Plasmodium berghei PBANKA_1229200, 60S ribosomal protein L19, putative

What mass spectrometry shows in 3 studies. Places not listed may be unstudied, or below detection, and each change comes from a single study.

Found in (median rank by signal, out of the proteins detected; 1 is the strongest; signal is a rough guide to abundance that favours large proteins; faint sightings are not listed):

- schizonts — no. 690 of 1800 (1 study)
- salivary gland (Anopheles gambiae with Plasmodium berghei) — no. 1700 of 3000 (1 study)

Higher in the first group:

- salivary glands of adult female Anopheles gambiae mosquitoes; Plasmodium berghei infection vs uninfected: quantified only in P. berghei infected (n=3)

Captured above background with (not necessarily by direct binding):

- anti-RFP pull-downs from Plasmodium berghei ANKA schizonts; mCherry-PP1c pull-down vs wild-type control pull-down: 5.1× (n=5)